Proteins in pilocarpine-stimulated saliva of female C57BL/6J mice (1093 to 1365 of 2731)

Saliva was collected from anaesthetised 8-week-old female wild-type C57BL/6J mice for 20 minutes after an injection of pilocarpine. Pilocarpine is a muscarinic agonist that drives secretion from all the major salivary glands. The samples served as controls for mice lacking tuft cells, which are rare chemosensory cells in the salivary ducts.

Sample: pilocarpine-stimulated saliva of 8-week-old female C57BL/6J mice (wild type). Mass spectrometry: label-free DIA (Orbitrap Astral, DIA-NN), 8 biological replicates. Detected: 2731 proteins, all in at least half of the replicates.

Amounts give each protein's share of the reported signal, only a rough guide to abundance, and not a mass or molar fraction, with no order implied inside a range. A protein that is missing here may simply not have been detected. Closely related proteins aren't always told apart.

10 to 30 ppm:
Abce1 (ATP-binding cassette sub-family E member 1)
Abi1 (Abl interactor 1)
Acap2 (Arf-GAP with coiled-coil, ANK repeat and PH domain-containing protein 2)
Acat2 (Acetyl-CoA acetyltransferase, cytosolic)
Acot7 (Cytosolic acyl coenzyme A thioester hydrolase)
Acox1 (Peroxisomal acyl-coenzyme A oxidase 1)
Acp1 (Low molecular weight phosphotyrosine protein phosphatase)
Acp7 (Acid phosphatase type 7)
Actr1a (Alpha-centractin)
Adh1 (Alcohol dehydrogenase 1)
Adh5 (Alcohol dehydrogenase class-3)
Adprs (ADP-ribosylhydrolase ARH3)
Ahsa1 (Activator of 90 kDa heat shock protein ATPase homolog 1)
Ak3 (GTP:AMP phosphotransferase AK3, mitochondrial)
Aldh3b1 (Aldehyde dehydrogenase family 3 member B1)
Aldh9a1 (4-trimethylaminobutyraldehyde dehydrogenase)
Alox5ap (Arachidonate 5-lipoxygenase-activating protein)
Anxa9 (Annexin A9)
Ap1g1 (AP-1 complex subunit gamma-1)
Ap1m2 (AP-1 complex subunit mu-2)
Ap2a1 (AP-2 complex subunit alpha-1)
Ap2b1 (AP-2 complex subunit beta)
Apex1 (DNA repair nuclease/redox regulator APEX1)
Aqp5 (Aquaporin-5)
Arsb (Arylsulfatase B)
Asah2 (Neutral ceramidase)
Atp2a2 (Sarcoplasmic/endoplasmic reticulum calcium ATPase 2)
Atp5f1c (ATP synthase F(1) complex subunit gamma, mitochondrial)
Atp5pb (ATP synthase peripheral stalk subunit b, mitochondrial)
Atp6ap1 (V-type proton ATPase subunit S1)
Atp6v1e1 (V-type proton ATPase subunit E 1)
Atp6v1f (V-type proton ATPase subunit F)
Atp6v1h (V-type proton ATPase subunit H)
B4galt1 (Beta-1,4-galactosyltransferase 1)
Baiap2 (BAR/IMD domain-containing adapter protein 2)
Bpifa5 (BPI fold-containing family A member 5)
Bpifb3 (BPI fold-containing family B member 3)
Bpnt1 (3'(2'),5'-bisphosphate nucleotidase 1)
Btf3 (Transcription factor BTF3)
C4b (Complement C4-B)
C5 (Complement C5)
Cand1 (Cullin-associated NEDD8-dissociated protein 1)
Cd9 (CD9 antigen)
Cdc37 (Hsp90 co-chaperone Cdc37)
Cept1 (Choline/ethanolaminephosphotransferase 1)
Ces1f (Carboxylesterase 1F)
Cgref1 (Cell growth regulator with EF hand domain protein 1)
Cnpy2 (Protein canopy homolog 2)
Copa (Coatomer subunit alpha)
Copb1 (Coatomer subunit beta)
Cope (Coatomer subunit epsilon)
Cops3 (COP9 signalosome complex subunit 3)
Cops5 (COP9 signalosome complex subunit 5)
Copz1 (Coatomer subunit zeta-1)
Coro1b (Coronin-1B)
Coro7 (Coronin-7)
Cox5a (Cytochrome c oxidase subunit 5A, mitochondrial)
Cox5b (Cytochrome c oxidase subunit 5B, mitochondrial)
Cox7a2 (Cytochrome c oxidase subunit 7A2, mitochondrial)
Cpd (Carboxypeptidase D)
Cpn2 (Carboxypeptidase N subunit 2)
Crispld2 (Cysteine-rich secretory protein LCCL domain-containing 2)
Csad (Cysteine sulfinic acid decarboxylase)
Csnk1a1 (Casein kinase I isoform alpha)
Ctnna1 (Catenin alpha-1)
Ctnnb1 (Catenin beta-1)
Ctsf (Cathepsin F)
Cyp2s1 (Cytochrome P450 2S1)
Dag1 (Dystroglycan 1)
Dctn2 (Dynactin subunit 2)
Dcxr (L-xylulose reductase)
Dhrs1 (Dehydrogenase/reductase SDR family member 1)
Dhx15 (ATP-dependent RNA helicase DHX15)
Dnm1l (Dynamin-1-like protein)
Dock11 (Dedicator of cytokinesis protein 11)
Dpp7 (Dipeptidyl peptidase 2)
Dusp22 (Dual specificity protein phosphatase 22)
Echdc1 (Ethylmalonyl-CoA decarboxylase)
Echs1 (Enoyl-CoA hydratase, mitochondrial)
Eif3a (Eukaryotic translation initiation factor 3 subunit A)
Eif3c (Eukaryotic translation initiation factor 3 subunit C)
Eif3e (Eukaryotic translation initiation factor 3 subunit E)
Eif3f (Eukaryotic translation initiation factor 3 subunit F)
Eif3h (Eukaryotic translation initiation factor 3 subunit H)
Eif3j1/Eif3j2 (Eukaryotic translation initiation factor 3 subunit J-A)
Eif3k (Eukaryotic translation initiation factor 3 subunit K)
Eif3l (Eukaryotic translation initiation factor 3 subunit L)
Eif4b (Eukaryotic translation initiation factor 4B)
Eif4e (Eukaryotic translation initiation factor 4E)
Eif4g1 (Eukaryotic translation initiation factor 4 gamma 1)
Eif5b (Eukaryotic translation initiation factor 5B)
Elavl1 (ELAV-like protein 1)
Elob (Elongin-B)
Ephx3 (Epoxide hydrolase 3)
Eprs1 (Bifunctional glutamate/proline--tRNA ligase)
Erlin2 (Erlin-2)
Ermp1 (Endoplasmic reticulum metallopeptidase 1)
Ethe1 (Persulfide dioxygenase ETHE1, mitochondrial)
F12 (Coagulation factor XII)
Fam3b (Protein FAM3B)
Fam83h (Protein FAM83H)
Fbl (rRNA 2'-O-methyltransferase fibrillarin)
Fkbp4 (Peptidyl-prolyl cis-trans isomerase FKBP4)
Flg2 (Filaggrin-2)
Galc (Galactocerebrosidase)
Galm (Galactose mutarotase)
Gdpd1 (Lysophospholipase D GDPD1)
Gdpd3 (Lysophospholipase D GDPD3)
Gfus (GDP-L-fucose synthase)
Ggt7 (Glutathione hydrolase 7)
Glg1 (Golgi apparatus protein 1)
Gnptg (N-acetylglucosamine-1-phosphotransferase subunit gamma)
Gns (N-acetylglucosamine-6-sulfatase)
Gpc4 (Glypican-4)
Gpd1l (Glycerol-3-phosphate dehydrogenase 1-like protein)
Gps1 (COP9 signalosome complex subunit 1)
H1-0 (Histone H1.0)
H1-1 (Histone H1.1)
H2-D1 (H-2 class I histocompatibility antigen, D-B alpha chain)
Hadha (Trifunctional enzyme subunit alpha, mitochondrial)
Hadhb (Trifunctional enzyme subunit beta, mitochondrial)
Hk3 (Hexokinase-3)
Hmgb3 (High mobility group protein B3)
Hmgcs1 (Hydroxymethylglutaryl-CoA synthase, cytoplasmic)
Hmox1 (Heme oxygenase 1)
Hnrnpa1 (Heterogeneous nuclear ribonucleoprotein A1)
Hnrnpm (Heterogeneous nuclear ribonucleoprotein M)
Hpcal1 (Hippocalcin-like protein 1)
Hsd17b12 (Very-long-chain 3-oxoacyl-CoA reductase)
Hsd17b4 (Peroxisomal multifunctional enzyme type 2)
Hspa13 (Heat shock 70 kDa protein 13)
Iars1 (Isoleucine--tRNA ligase, cytoplasmic)
Idh2 (Isocitrate dehydrogenase [NADP], mitochondrial)
Ifi202 (Interferon-activable protein 202)
Ifi204 (Interferon-activable protein 204)
Ifi30 (Gamma-interferon-inducible lysosomal thiol reductase)
Ighm (Immunoglobulin heavy constant mu)
Impa2 (Inositol monophosphatase 2)
Itih1 (Inter-alpha-trypsin inhibitor heavy chain H1)
Ivd (Isovaleryl-CoA dehydrogenase, mitochondrial)
Khsrp (Far upstream element-binding protein 2)
Kif5b (Kinesin-1 heavy chain)
Klkb1 (Plasma kallikrein)
Krt31 (Keratin, type I cuticular Ha1)
Krt33b (Keratin, type I cuticular Ha3-II)
Krt7 (Keratin, type II cytoskeletal 7)
Krt79 (Keratin, type II cytoskeletal 79)
Krt8 (Keratin, type II cytoskeletal 8)
Lman1 (Protein ERGIC-53)
Lrrc59 (Leucine-rich repeat-containing protein 59)
Lxn (Latexin)
Lypla2 (Acyl-protein thioesterase 2)
Man2a1 (Alpha-mannosidase 2)
Mapk13 (Mitogen-activated protein kinase 13)
Mapre1 (Microtubule-associated protein RP/EB family member 1)
Marcksl1 (MARCKS-related protein)
Mat2a (S-adenosylmethionine synthase isoform type-2)
Mcfd2 (Multiple coagulation factor deficiency protein 2 homolog)
Mgat4a (Alpha-1,3-mannosyl-glycoprotein 4-beta-N-acetylglucosaminyltransferase A)
Msln (Mesothelin)
Mt4 (Metallothionein-4)
Mthfd1 (C-1-tetrahydrofolate synthase, cytoplasmic)
Myg1 (MYG1 exonuclease)
Nampt (Nicotinamide phosphoribosyltransferase)
Nap1l4 (Nucleosome assembly protein 1-like 4)
Ncf4 (Neutrophil cytosol factor 4)
Ncstn (Nicastrin)
Necap2 (Adaptin ear-binding coat-associated protein 2)
Nif3l1 (NIF3-like protein 1)
Nqo2 (Ribosyldihydronicotinamide dehydrogenase [quinone])
Nsf (Vesicle-fusing ATPase)
Nsfl1c (NSFL1 cofactor p47)
Nt5c (5'(3')-deoxyribonucleotidase, cytosolic type)
Nudt2 (Bis(5'-nucleosyl)-tetraphosphatase [asymmetrical])
Ogdh (2-oxoglutarate dehydrogenase complex component E1)
Otub2 (Ubiquitin thioesterase OTUB2)
Oxsr1 (Serine/threonine-protein kinase OSR1)
P01631 (Ig kappa chain V-II region 26-10)
P01644 (Ig kappa chain V-V region HP R16.7)
P01675 (Ig kappa chain V-VI region XRPC 44)
Pdcd6 (Programmed cell death protein 6)
Pdlim2 (PDZ and LIM domain protein 2)
Pfdn6 (Prefoldin subunit 6)
Pgm2 (Phosphopentomutase)
Phb1 (Prohibitin 1)
Pitpnb (Phosphatidylinositol transfer protein beta isoform)
Plat (Tissue-type plasminogen activator)
Plcb3 (1-phosphatidylinositol 4,5-bisphosphate phosphodiesterase beta-3)
Plpbp (Pyridoxal phosphate homeostasis protein)
Ppid (Peptidyl-prolyl cis-trans isomerase D)
Ppp1cb (Serine/threonine-protein phosphatase PP1-beta catalytic subunit)
Prdx3 (Thioredoxin-dependent peroxide reductase, mitochondrial)
Prkaca (cAMP-dependent protein kinase catalytic subunit alpha)
Prom2 (Prominin-2)
Prps1 (Ribose-phosphate pyrophosphokinase 1)
Psapl1 (Proactivator polypeptide-like 1)
Psmb10 (Proteasome subunit beta type-10)
Psmd11 (26S proteasome non-ATPase regulatory subunit 11)
Psmd12 (26S proteasome non-ATPase regulatory subunit 12)
Psph (Phosphoserine phosphatase)
Ptprc (Receptor-type tyrosine-protein phosphatase C)
Pts (6-pyruvoyl tetrahydrobiopterin synthase)
Pura (Transcriptional activator protein Pur-alpha)
Rab10 (Ras-related protein Rab-10)
Rab21 (Ras-related protein Rab-21)
Rab5c (Ras-related protein Rab-5C)
Rab8b (Ras-related protein Rab-8B)
Rbmxl1 (RNA binding motif protein, X-linked-like-1)
Rbp4 (Retinol-binding protein 4)
Ren1 (Renin-1)
Rhog (Rho-related GTP-binding protein RhoG)
Rpia (Ribose-5-phosphate isomerase)
Rpl32 (Large ribosomal subunit protein eL32)
Rpl35 (Large ribosomal subunit protein uL29)
Rpl36a (Large ribosomal subunit protein eL42)
Rpl38 (Large ribosomal subunit protein eL38)
Rps17 (Small ribosomal subunit protein eS17)
Rps23 (Small ribosomal subunit protein uS12)
Rps6ka3 (Ribosomal protein S6 kinase alpha-3)
Rsu1 (Ras suppressor protein 1)
Sdcbp (Syntenin-1)
Sec11a (Signal peptidase complex catalytic subunit SEC11A)
Sec31a (Protein transport protein Sec31A)
Sec61a1 (Protein transport protein Sec61 subunit alpha isoform 1)
Selenof (Selenoprotein F)
Selenop (Selenoprotein P)
Septin2 (Septin-2)
Serpind1 (Heparin cofactor 2)
Serpinf1 (Pigment epithelium-derived factor)
Sh3bgrl2 (SH3 domain-binding glutamic acid-rich-like protein 2)
Sil1 (Nucleotide exchange factor SIL1)
Skp1 (S-phase kinase-associated protein 1)
Slc3a2 (Amino acid transporter heavy chain SLC3A2)
Slc6a19 (Sodium-dependent neutral amino acid transporter B(0)AT1)
Smpd1 (Sphingomyelin phosphodiesterase)
Snx12 (Sorting nexin-12)
Spcs3 (Signal peptidase complex subunit 3)
Spint1 (Kunitz-type protease inhibitor 1)
Spr (Sepiapterin reductase)
Sptbn1 (Spectrin beta chain, non-erythrocytic 1)
Srm (Spermidine synthase)
Srsf3 (Serine/arginine-rich splicing factor 3)
Srsf7 (Serine/arginine-rich splicing factor 7)
St13 (Hsc70-interacting protein)
Stard10 (START domain-containing protein 10)
Stat1 (Signal transducer and activator of transcription 1)
Sts (Steryl-sulfatase)
Stt3a (Dolichyl-diphosphooligosaccharide--protein glycosyltransferase subunit STT3A)
Sub1 (Activated RNA polymerase II transcriptional coactivator p15)
Sytl1 (Synaptotagmin-like protein 1)
Tecr (Very-long-chain enoyl-CoA reductase)
Tgfb2 (Transforming growth factor beta-2 proprotein)
Tmod3 (Tropomodulin-3)
Tmprss11b (Transmembrane protease serine 11B-like protein)
Tollip (Toll-interacting protein)
Trappc3 (Trafficking protein particle complex subunit 3)
Twf2 (Twinfilin-2)
Txndc12 (Thioredoxin domain-containing protein 12)
Uaca (Uveal autoantigen with coiled-coil domains and ankyrin repeats)
Uchl5 (Ubiquitin carboxyl-terminal hydrolase isozyme L5)
Ufd1 (Ubiquitin recognition factor in ER-associated degradation protein 1)
Uqcrc2 (Cytochrome b-c1 complex subunit 2, mitochondrial)
Usp14 (Ubiquitin carboxyl-terminal hydrolase 14)
Usp4 (Ubiquitin carboxyl-terminal hydrolase 4)
Vnn1 (Pantetheinase)
Vps25 (Vacuolar protein-sorting-associated protein 25)
Vps4b (Vacuolar protein sorting-associated protein 4B)
Vsig10l (V-set and immunoglobulin domain-containing protein 10-like)
Wars1 (Tryptophan--tRNA ligase, cytoplasmic)
Wbp2 (WW domain-binding protein 2)
Wnk1 (Serine/threonine-protein kinase WNK1)
Ybx1 (Y-box-binding protein 1)
Zg16 (Zymogen granule membrane protein 16)